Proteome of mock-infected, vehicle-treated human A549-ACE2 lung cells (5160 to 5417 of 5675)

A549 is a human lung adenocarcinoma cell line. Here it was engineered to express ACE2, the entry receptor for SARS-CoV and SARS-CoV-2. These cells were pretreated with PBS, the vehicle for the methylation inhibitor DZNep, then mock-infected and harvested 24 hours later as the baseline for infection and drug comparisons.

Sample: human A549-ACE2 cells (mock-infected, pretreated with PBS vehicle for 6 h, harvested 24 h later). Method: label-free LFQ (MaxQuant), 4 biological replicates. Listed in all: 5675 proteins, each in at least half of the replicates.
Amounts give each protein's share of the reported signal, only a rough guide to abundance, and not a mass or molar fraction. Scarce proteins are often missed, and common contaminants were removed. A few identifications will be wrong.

POLD3 (DNA polymerase delta subunit 3) [Q15054]: 11 ppm; ANKRD2 (Ankyrin repeat domain-containing protein 2) [Q9GZV1]: 11 ppm; COL7A1 (Collagen alpha-1(VII) chain) [Q02388]: 11 ppm; CCNA2 (Cyclin-A2) [P20248]: 11 ppm, seen in 3 of 4; PLD1 (Phospholipase D1) [Q13393]: 11 ppm; CHKA (Choline kinase alpha) [P35790]: 11 ppm; ZNF217 (Zinc finger protein 217) [O75362]: 11 ppm; IRS2 (Insulin receptor substrate 2) [Q9Y4H2]: 11 ppm; HTT (Huntingtin) [P42858]: 11 ppm; TBC1D8 (TBC1 domain family member 8) [O95759]: 11 ppm, seen in 3 of 4; MRPL52 (Large ribosomal subunit protein mL52) [Q86TS9]: 11 ppm, seen in 3 of 4; UCKL1 (Uridine-cytidine kinase-like 1) [Q9NWZ5]: 11 ppm; SHOC2 (Leucine-rich repeat protein SHOC-2) [Q9UQ13]: 11 ppm; SIRT6 (NAD-dependent protein deacylase sirtuin-6) [Q8N6T7]: 11 ppm; MTA3 (Metastasis-associated protein MTA3) [Q9BTC8]: 11 ppm; NOTCH3 (Neurogenic locus notch homolog protein 3) [Q9UM47]: 11 ppm; MYO10 (Unconventional myosin-X) [Q9HD67]: 11 ppm; ANKZF1 (tRNA endonuclease ANKZF1) [Q9H8Y5]: 11 ppm; CPNE8 (Copine-8) [Q86YQ8]: 11 ppm; STXBP4 (Syntaxin-binding protein 4) [Q6ZWJ1]: 11 ppm, seen in 2 of 4; OSGEPL1 (tRNA N6-adenosine threonylcarbamoyltransferase, mitochondrial) [Q9H4B0]: 11 ppm; TAB2 (TGF-beta-activated kinase 1 and MAP3K7-binding protein 2) [Q9NYJ8]: 11 ppm; NCK2 (Cytoplasmic protein NCK2) [O43639]: 11 ppm, seen in 3 of 4; MORC3 (MORC family CW-type zinc finger protein 3) [Q14149]: 11 ppm.
ANAPC16 (Anaphase-promoting complex subunit 16) [Q96DE5]: 11 ppm; ZNF574 (Zinc finger protein 574) [Q6ZN55]: 11 ppm; NBAS (NBAS subunit of NRZ tethering complex) [A2RRP1]: 11 ppm; PTPRK (Receptor-type tyrosine-protein phosphatase kappa) [Q15262]: 11 ppm; MIER1 (Mesoderm induction early response protein 1) [Q8N108]: 11 ppm; VPS50 (Syndetin) [Q96JG6]: 11 ppm; LRRC8C (Volume-regulated anion channel subunit LRRC8C) [Q8TDW0]: 11 ppm; UBR1 (E3 ubiquitin-protein ligase UBR1) [Q8IWV7]: 11 ppm; ZNRF3 (E3 ubiquitin-protein ligase ZNRF3) [Q9ULT6]: 11 ppm, seen in 3 of 4; KATNB1 (Katanin p80 WD40 repeat-containing subunit B1) [Q9BVA0]: 11 ppm, seen in 3 of 4; MACROD1 (ADP-ribose glycohydrolase MACROD1) [Q9BQ69]: 11 ppm; ASRGL1 (Isoaspartyl peptidase/L-asparaginase) [Q7L266]: 11 ppm; UBXN7 (UBX domain-containing protein 7) [O94888]: 11 ppm; GCFC2 (Intron Large complex component GCFC2) [P16383]: 11 ppm; CTDSPL2 (CTD small phosphatase-like protein 2) [Q05D32]: 11 ppm; NAA40 (N-alpha-acetyltransferase 40) [Q86UY6]: 11 ppm, seen in 3 of 4; SPTY2D1 (Protein SPT2 homolog) [Q68D10]: 11 ppm; MTM1 (Myotubularin) [Q13496]: 11 ppm, seen in 3 of 4; PARG (Poly(ADP-ribose) glycohydrolase) [Q86W56]: 11 ppm; PDPR (Pyruvate dehydrogenase phosphatase regulatory subunit, mitochondrial) [Q8NCN5]: 11 ppm; ATP9A (Probable phospholipid-transporting ATPase IIA) [O75110]: 11 ppm, seen in 3 of 4; HMGN3 (High mobility group nucleosome-binding domain-containing protein 3) [Q15651]: 11 ppm, seen in 3 of 4; ZDHHC20 (Palmitoyltransferase ZDHHC20) [Q5W0Z9]: 11 ppm; CWC25 (Pre-mRNA-splicing factor CWC25 homolog) [Q9NXE8]: 10 ppm.
KSR1 (Kinase suppressor of Ras 1) [Q8IVT5]: 10 ppm; NFKBIE (NF-kappa-B inhibitor epsilon) [O00221]: 10 ppm; RGS20 (Regulator of G-protein signaling 20) [O76081]: 10 ppm; UMAD1 (UBAP1-MVB12-associated (UMA)-domain containing protein 1) [C9J7I0]: 10 ppm; PCNX3 (Pecanex-like protein 3) [Q9H6A9]: 10 ppm, seen in 3 of 4; OXR1 (Oxidation resistance protein 1) [Q8N573]: 10 ppm, seen in 3 of 4; TMEM237 (Transmembrane protein 237) [Q96Q45]: 10 ppm, seen in 3 of 4; MT-ND1 (NADH-ubiquinone oxidoreductase chain 1) [P03886]: 10 ppm; MAEA (E3 ubiquitin-protein transferase MAEA) [Q7L5Y9]: 10 ppm; TMEM131 (Transmembrane protein 131) [Q92545]: 10 ppm; DCAF8 (DDB1- and CUL4-associated factor 8) [Q5TAQ9]: 10 ppm; ZYG11B (Protein zyg-11 homolog B) [Q9C0D3]: 10 ppm; STK11IP (Serine/threonine-protein kinase 11-interacting protein) [Q8N1F8]: 10 ppm; CMC4 (Cx9C motif-containing protein 4) [P56277]: 10 ppm; AP5S1 (AP-5 complex subunit sigma-1) [Q9NUS5]: 10 ppm; EML3 (Echinoderm microtubule-associated protein-like 3) [Q32P44]: 10 ppm; MICAL2 ([F-actin]-monooxygenase MICAL2) [O94851]: 10 ppm; MICOS13 (MICOS complex subunit MIC13) [Q5XKP0]: 10 ppm, seen in 2 of 4; ANKRD27 (Ankyrin repeat domain-containing protein 27) [Q96NW4]: 10 ppm; N4BP1 (NEDD4-binding protein 1) [O75113]: 10 ppm, seen in 3 of 4; ZMYND11 (Zinc finger MYND domain-containing protein 11) [Q15326]: 10 ppm; THBS1 (Thrombospondin-1) [P07996]: 10 ppm, seen in 3 of 4; ICMT (Protein-S-isoprenylcysteine O-methyltransferase) [O60725]: 10 ppm, seen in 2 of 4; NSMAF (Protein FAN) [Q92636]: 10 ppm.
KHNYN (Protein KHNYN) [O15037]: 10 ppm; MCM3AP (Germinal-center associated nuclear protein) [O60318]: 10 ppm; ATN1 (Atrophin-1) [P54259]: 10 ppm; BCL2L1 (Bcl-2-like protein 1) [Q07817]: 10 ppm, seen in 2 of 4; C1orf50 (Uncharacterized protein C1orf50) [Q9BV19]: 10 ppm; ARHGAP21 (Rho GTPase-activating protein 21) [Q5T5U3]: 10 ppm, seen in 3 of 4; SUPT7L (STAGA complex 65 subunit gamma) [O94864]: 10 ppm; SLFN11 (Schlafen family member 11) [Q7Z7L1]: 10 ppm; SARAF (Store-operated calcium entry-associated regulatory factor) [Q96BY9]: 10 ppm; NCBP2AS2 (Protein NCBP2AS2) [Q69YL0]: 10 ppm; ARMC9 (LisH domain-containing protein ARMC9) [Q7Z3E5]: 10 ppm, seen in 3 of 4; DAXX (Death domain-associated protein 6) [Q9UER7]: 10 ppm; SPP1 (Osteopontin) [P10451]: 10 ppm; CHID1 (Chitinase domain-containing protein 1) [Q9BWS9]: 10 ppm; OPLAH (5-oxoprolinase) [O14841]: 10 ppm; POLE2 (DNA polymerase epsilon subunit 2) [P56282]: 10 ppm; COQ8A (Atypical kinase COQ8A, mitochondrial) [Q8NI60]: 10 ppm; SNIP1 (Smad nuclear-interacting protein 1) [Q8TAD8]: 10 ppm; CDKN1B (Cyclin-dependent kinase inhibitor 1B) [P46527]: 10 ppm, seen in 3 of 4; BRCA1 (Breast cancer type 1 susceptibility protein) [P38398]: 10 ppm; MAPK9 (Mitogen-activated protein kinase 9) [P45984]: 10 ppm, seen in 3 of 4; MED10 (Mediator of RNA polymerase II transcription subunit 10) [Q9BTT4]: 10 ppm, seen in 2 of 4; MICAL3 ([F-actin]-monooxygenase MICAL3) [Q7RTP6]: 10 ppm; KCTD15 (BTB/POZ domain-containing protein KCTD15) [Q96SI1]: 10 ppm.
INTS10 (Integrator complex subunit 10) [Q9NVR2]: 10 ppm; CHML (Rab proteins geranylgeranyltransferase component A 2) [P26374]: 10 ppm, seen in 3 of 4; GPCPD1 (Glycerophosphocholine phosphodiesterase GPCPD1) [Q9NPB8]: 10 ppm; RSRC2 (Arginine/serine-rich coiled-coil protein 2) [Q7L4I2]: 10 ppm, seen in 3 of 4; ABHD17B (Alpha/beta hydrolase domain-containing protein 17B) [Q5VST6]: 10 ppm; BMPR2 (Bone morphogenetic protein receptor type-2) [Q13873]: 10 ppm; PPP1R21 (Protein phosphatase 1 regulatory subunit 21) [Q6ZMI0]: 10 ppm; PLAU (Urokinase-type plasminogen activator) [P00749]: 10 ppm; GTSE1 (G2 and S phase-expressed protein 1) [Q9NYZ3]: 10 ppm, seen in 3 of 4; FRYL (Protein furry homolog-like) [O94915]: 9.9 ppm; PTCD1 (Pentatricopeptide repeat-containing protein 1, mitochondrial) [O75127]: 9.9 ppm; PI4KB (Phosphatidylinositol 4-kinase beta) [Q9UBF8]: 9.9 ppm; SLC12A4 (Solute carrier family 12 member 4) [Q9UP95]: 9.9 ppm; GGCX (Vitamin K-dependent gamma-carboxylase) [P38435]: 9.9 ppm; UHRF2 (E3 ubiquitin-protein ligase UHRF2) [Q96PU4]: 9.9 ppm, seen in 2 of 4; PSMG4 (Proteasome assembly chaperone 4) [Q5JS54]: 9.9 ppm; BORCS7 (BLOC-1-related complex subunit 7) [Q96B45]: 9.9 ppm, seen in 2 of 4; DIAPH3 (Protein diaphanous homolog 3) [Q9NSV4]: 9.9 ppm; ZNHIT6 (Box C/D snoRNA protein 1) [Q9NWK9]: 9.9 ppm; R3HDM1 (R3H domain-containing protein 1) [Q15032]: 9.9 ppm, seen in 2 of 4; FGD4 (FYVE, RhoGEF and PH domain-containing protein 4) [Q96M96]: 9.8 ppm; PTPRA (Receptor-type tyrosine-protein phosphatase alpha) [P18433]: 9.8 ppm, seen in 3 of 4; IBA57 (Iron-sulfur cluster assembly factor IBA57, mitochondrial) [Q5T440]: 9.8 ppm; MEGF9 (Multiple epidermal growth factor-like domains protein 9) [Q9H1U4]: 9.8 ppm.
CUEDC1 (CUE domain-containing protein 1) [Q9NWM3]: 9.8 ppm; TNRC6B (Trinucleotide repeat-containing gene 6B protein) [Q9UPQ9]: 9.8 ppm, seen in 3 of 4; ANKMY2 (Ankyrin repeat and MYND domain-containing protein 2) [Q8IV38]: 9.8 ppm, seen in 2 of 4; SMYD3 (Histone-lysine N-methyltransferase SMYD3) [Q9H7B4]: 9.7 ppm, seen in 2 of 4; USP25 (Ubiquitin carboxyl-terminal hydrolase 25) [Q9UHP3]: 9.7 ppm, seen in 3 of 4; PPP2R2D (Serine/threonine-protein phosphatase 2A 55 kDa regulatory subunit B delta isoform) [Q66LE6]: 9.7 ppm, seen in 3 of 4; HERPUD1 (Homocysteine-responsive endoplasmic reticulum-resident ubiquitin-like domain member 1 protein) [Q15011]: 9.7 ppm; MDP1 (Magnesium-dependent phosphatase 1) [Q86V88]: 9.6 ppm, seen in 2 of 4; ANAPC10 (Anaphase-promoting complex subunit 10) [Q9UM13]: 9.6 ppm, seen in 2 of 4; SLC9A1 (Sodium/hydrogen exchanger 1) [P19634]: 9.6 ppm, seen in 3 of 4; ULK3 (Serine/threonine-protein kinase ULK3) [Q6PHR2]: 9.6 ppm; RAB43 (Ras-related protein Rab-43) [Q86YS6]: 9.6 ppm, seen in 2 of 4; PBRM1 (Protein polybromo-1) [Q86U86]: 9.6 ppm; YAE1 (Protein YAE1 homolog) [Q9NRH1]: 9.6 ppm; ALAD (Delta-aminolevulinic acid dehydratase) [P13716]: 9.6 ppm, seen in 2 of 4; GJC1 (Gap junction gamma-1 protein) [P36383]: 9.6 ppm, seen in 3 of 4; IFT81 (Intraflagellar transport protein 81 homolog) [Q8WYA0]: 9.6 ppm; BCAR3 (Breast cancer anti-estrogen resistance protein 3) [O75815]: 9.6 ppm, seen in 3 of 4; ANGPTL4 (Angiopoietin-related protein 4) [Q9BY76]: 9.6 ppm; TMEM259 (Membralin) [Q4ZIN3]: 9.5 ppm; RBM15B (Putative RNA-binding protein 15B) [Q8NDT2]: 9.5 ppm; PYGO2 (Pygopus homolog 2) [Q9BRQ0]: 9.5 ppm, seen in 3 of 4; ZNF460 (Zinc finger protein 460) [Q14592]: 9.5 ppm; SHB (SH2 domain-containing adapter protein B) [Q15464]: 9.5 ppm, seen in 3 of 4.
LRRC1 (Leucine-rich repeat-containing protein 1) [Q9BTT6]: 9.5 ppm; RANBP10 (Ran-binding protein 10) [Q6VN20]: 9.5 ppm; BCL10 (B-cell lymphoma/leukemia 10) [O95999]: 9.5 ppm; PLCB4 (1-phosphatidylinositol 4,5-bisphosphate phosphodiesterase beta-4) [Q15147]: 9.5 ppm; TANGO6 (Transport and Golgi organization protein 6 homolog) [Q9C0B7]: 9.5 ppm; SLC7A6OS (Probable RNA polymerase II nuclear localization protein SLC7A6OS) [Q96CW6]: 9.4 ppm, seen in 3 of 4; EPB41L5 (Band 4.1-like protein 5) [Q9HCM4]: 9.4 ppm; MTMR2 (Phosphatidylinositol-3,5-bisphosphate 3-phosphatase MTMR2) [Q13614]: 9.4 ppm; MON1B (Vacuolar fusion protein MON1 homolog B) [Q7L1V2]: 9.3 ppm, seen in 3 of 4; KIF15 (Kinesin-like protein KIF15) [Q9NS87]: 9.3 ppm; MYO5C (Unconventional myosin-Vc) [Q9NQX4]: 9.3 ppm, seen in 3 of 4; CASTOR1 (Cytosolic arginine sensor for mTORC1 subunit 1) [Q8WTX7]: 9.3 ppm, seen in 3 of 4; ITPRID2 (Protein ITPRID2) [P28290]: 9.3 ppm; TGFBRAP1 (Transforming growth factor-beta receptor-associated protein 1) [Q8WUH2]: 9.3 ppm, seen in 3 of 4; ATL1 (Atlastin-1) [Q8WXF7]: 9.2 ppm, seen in 3 of 4; ISG15 (Ubiquitin-like protein ISG15) [P05161]: 9.2 ppm, seen in 2 of 4; EXD2 (Exonuclease 3'-5' domain-containing protein 2) [Q9NVH0]: 9.2 ppm; APPL2 (DCC-interacting protein 13-beta) [Q8NEU8]: 9.2 ppm; TRAPPC4 (Trafficking protein particle complex subunit 4) [Q9Y296]: 9.2 ppm; WDR45 (WD repeat domain phosphoinositide-interacting protein 4) [Q9Y484]: 9.2 ppm; ACAP2 (Arf-GAP with coiled-coil, ANK repeat and PH domain-containing protein 2) [Q15057]: 9.2 ppm; SENP1 (Sentrin-specific protease 1) [Q9P0U3]: 9.2 ppm; MTMR10 (Myotubularin-related protein 10) [Q9NXD2]: 9.1 ppm; MFSD12 (Major facilitator superfamily domain-containing protein 12) [Q6NUT3]: 9.1 ppm, seen in 2 of 4.
IVNS1ABP (Influenza virus NS1A-binding protein) [Q9Y6Y0]: 9.1 ppm; AP4E1 (AP-4 complex subunit epsilon-1) [Q9UPM8]: 9.1 ppm; MRPS21 (Small ribosomal subunit protein bS21m) [P82921]: 9.1 ppm; ABHD4 ((Lyso)-N-acylphosphatidylethanolamine lipase) [Q8TB40]: 9 ppm; BRF1 (Transcription factor IIIB 90 kDa subunit) [Q92994]: 9 ppm; CCDC91 (Coiled-coil domain-containing protein 91) [Q7Z6B0]: 9 ppm, seen in 3 of 4; URGCP (Up-regulator of cell proliferation) [Q8TCY9]: 9 ppm; CDCA2 (Cell division cycle-associated protein 2) [Q69YH5]: 9 ppm, seen in 3 of 4; THAP11 (THAP domain-containing protein 11) [Q96EK4]: 9 ppm; MTMR12 (Myotubularin-related protein 12) [Q9C0I1]: 9 ppm; TLCD4 (TLC domain-containing protein 4) [Q96MV1]: 9 ppm; TONSL (Tonsoku-like protein) [Q96HA7]: 9 ppm; BLTP3B (Bridge-like lipid transfer protein family member 3B) [A0JNW5]: 9 ppm; TNS4 (Tensin-4) [Q8IZW8]: 9 ppm; DOCK9 (Dedicator of cytokinesis protein 9) [Q9BZ29]: 8.9 ppm, seen in 3 of 4; RBM20 (RNA-binding protein 20) [Q5T481]: 8.9 ppm, seen in 2 of 4; PRKRIP1 (PRKR-interacting protein 1) [Q9H875]: 8.9 ppm; EPG5 (Ectopic P granules protein 5 homolog) [Q9HCE0]: 8.9 ppm; SBF1 (Myotubularin-related protein 5) [O95248]: 8.9 ppm; TDRD7 (Tudor domain-containing protein 7) [Q8NHU6]: 8.9 ppm; ATXN3 (Ataxin-3) [P54252]: 8.9 ppm, seen in 3 of 4; MCUB (Calcium uniporter regulatory subunit MCUb, mitochondrial) [Q9NWR8]: 8.8 ppm; ZSWIM8 (Zinc finger SWIM domain-containing protein 8) [A7E2V4]: 8.8 ppm; MINK1 (Misshapen-like kinase 1) [Q8N4C8]: 8.8 ppm.
TTC17 (Tetratricopeptide repeat protein 17) [Q96AE7]: 8.8 ppm; NCOA6 (Nuclear receptor coactivator 6) [Q14686]: 8.8 ppm; MVB12A (Multivesicular body subunit 12A) [Q96EY5]: 8.8 ppm, seen in 3 of 4; RBM45 (RNA-binding protein 45) [Q8IUH3]: 8.8 ppm; PTOV1 (Prostate tumor-overexpressed gene 1 protein) [Q86YD1]: 8.7 ppm; SUDS3 (Sin3 histone deacetylase corepressor complex component SDS3) [Q9H7L9]: 8.7 ppm, seen in 3 of 4; MFSD5 (Molybdate-anion transporter) [Q6N075]: 8.7 ppm; USP48 (Ubiquitin carboxyl-terminal hydrolase 48) [Q86UV5]: 8.7 ppm; OSTM1 (Osteopetrosis-associated transmembrane protein 1) [Q86WC4]: 8.7 ppm, seen in 2 of 4; ZFAND5 (AN1-type zinc finger protein 5) [O76080]: 8.7 ppm, seen in 3 of 4; OSBPL10 (Oxysterol-binding protein-related protein 10) [Q9BXB5]: 8.7 ppm, seen in 3 of 4; H6PD (GDH/6PGL endoplasmic bifunctional protein) [O95479]: 8.7 ppm; KYAT1 (Kynurenine--oxoglutarate transaminase 1) [Q16773]: 8.7 ppm, seen in 2 of 4; SVIP (Small VCP/p97-interacting protein) [Q8NHG7]: 8.7 ppm, seen in 2 of 4; TMEM50A (Transmembrane protein 50A) [O95807]: 8.6 ppm; PCBD2 (Pterin-4-alpha-carbinolamine dehydratase 2) [Q9H0N5]: 8.6 ppm; ZNF444 (Zinc finger protein 444) [Q8N0Y2]: 8.6 ppm; NRDE2 (Nuclear exosome regulator NRDE2) [Q9H7Z3]: 8.6 ppm, seen in 3 of 4; FLRT3 (Leucine-rich repeat transmembrane protein FLRT3) [Q9NZU0]: 8.6 ppm; KIAA1217 (Sickle tail protein homolog) [Q5T5P2]: 8.6 ppm, seen in 3 of 4; GFM2 (Ribosome-releasing factor 2, mitochondrial) [Q969S9]: 8.6 ppm; LRP1 (Prolow-density lipoprotein receptor-related protein 1) [Q07954]: 8.6 ppm; CDC25B (M-phase inducer phosphatase 2) [P30305]: 8.5 ppm, seen in 2 of 4; GHDC (GH3 domain-containing protein) [Q8N2G8]: 8.5 ppm.
PPP4R3B (Serine/threonine-protein phosphatase 4 regulatory subunit 3B) [Q5MIZ7]: 8.5 ppm, seen in 2 of 4; C5orf24 (UPF0461 protein C5orf24) [Q7Z6I8]: 8.5 ppm, seen in 2 of 4; THAP12 (52 kDa repressor of the inhibitor of the protein kinase) [O43422]: 8.5 ppm, seen in 3 of 4; RPS6KA4 (Ribosomal protein S6 kinase alpha-4) [O75676]: 8.5 ppm; PYCARD (Apoptosis-associated speck-like protein containing a CARD) [Q9ULZ3]: 8.5 ppm; ITFG2 (KICSTOR complex protein ITFG2) [Q969R8]: 8.5 ppm, seen in 3 of 4; SLC25A17 (Peroxisomal membrane protein PMP34) [O43808]: 8.4 ppm; CAMKK1 (Calcium/calmodulin-dependent protein kinase kinase 1) [Q8N5S9]: 8.4 ppm, seen in 3 of 4; MGAT1 (Alpha-1,3-mannosyl-glycoprotein 2-beta-N-acetylglucosaminyltransferase) [P26572]: 8.4 ppm; MRPL22 (Large ribosomal subunit protein uL22m) [Q9NWU5]: 8.4 ppm, seen in 2 of 4; PRPF38B (Pre-mRNA-splicing factor 38B) [Q5VTL8]: 8.3 ppm, seen in 3 of 4; SOWAHC (Ankyrin repeat domain-containing protein SOWAHC) [Q53LP3]: 8.3 ppm, seen in 3 of 4; VANGL1 (Vang-like protein 1) [Q8TAA9]: 8.3 ppm; TUT1 (Speckle targeted PIP5K1A-regulated poly(A) polymerase) [Q9H6E5]: 8.3 ppm, seen in 2 of 4; RPUSD4 (Pseudouridylate synthase RPUSD4, mitochondrial) [Q96CM3]: 8.3 ppm; DERPC (Decreased expression in renal and prostate cancer protein) [P0CG12]: 8.3 ppm; POLR3B (DNA-directed RNA polymerase III subunit RPC2) [Q9NW08]: 8.3 ppm, seen in 3 of 4; RNF130 (E3 ubiquitin-protein ligase RNF130) [Q86XS8]: 8.3 ppm; WDR59 (GATOR2 complex protein WDR59) [Q6PJI9]: 8.3 ppm; HSD17B8 ((3R)-3-hydroxyacyl-CoA dehydrogenase) [Q92506]: 8.2 ppm, seen in 3 of 4; LRCH1 (Leucine-rich repeat and calponin homology domain-containing protein 1) [Q9Y2L9]: 8.2 ppm, seen in 3 of 4; VPS37B (Vacuolar protein sorting-associated protein 37B) [Q9H9H4]: 8.2 ppm, seen in 3 of 4; EP300 (Histone acetyltransferase p300) [Q09472]: 8.2 ppm, seen in 3 of 4; PHKA2 (Phosphorylase b kinase regulatory subunit alpha, liver isoform) [P46019]: 8.2 ppm.
TUBGCP5 (Gamma-tubulin complex component 5) [Q96RT8]: 8.2 ppm, seen in 3 of 4; ZNF143 (Zinc finger protein 143) [P52747]: 8.2 ppm, seen in 2 of 4; VIL1 (Villin-1) [P09327]: 8.1 ppm; IFT140 (Intraflagellar transport protein 140 homolog) [Q96RY7]: 8.1 ppm; ICE2 (Little elongation complex subunit 2) [Q659A1]: 8.1 ppm, seen in 3 of 4; MVB12B (Multivesicular body subunit 12B) [Q9H7P6]: 8.1 ppm; TRMT10A (tRNA methyltransferase 10 homolog A) [Q8TBZ6]: 8.1 ppm, seen in 3 of 4; PIP4K2A (Phosphatidylinositol 5-phosphate 4-kinase type-2 alpha) [P48426]: 8.1 ppm, seen in 3 of 4; NFATC2IP (NFATC2-interacting protein) [Q8NCF5]: 8.1 ppm, seen in 3 of 4; COMTD1 (Catechol O-methyltransferase domain-containing protein 1) [Q86VU5]: 8.1 ppm; EIF2AK4 (eIF-2-alpha kinase GCN2) [Q9P2K8]: 8 ppm; SMDT1 (Essential MCU regulator, mitochondrial) [Q9H4I9]: 8 ppm; ITPKC (Inositol-trisphosphate 3-kinase C) [Q96DU7]: 8 ppm, seen in 3 of 4; ZNF346 (Zinc finger protein 346) [Q9UL40]: 8 ppm, seen in 3 of 4; CASP9 (Caspase-9) [P55211]: 8 ppm; RARS2 (Probable arginine--tRNA ligase, mitochondrial) [Q5T160]: 8 ppm; PEX16 (Peroxisomal membrane protein PEX16) [Q9Y5Y5]: 8 ppm, seen in 2 of 4; CACNA2D1 (Voltage-dependent calcium channel subunit alpha-2/delta-1) [P54289]: 8 ppm, seen in 2 of 4.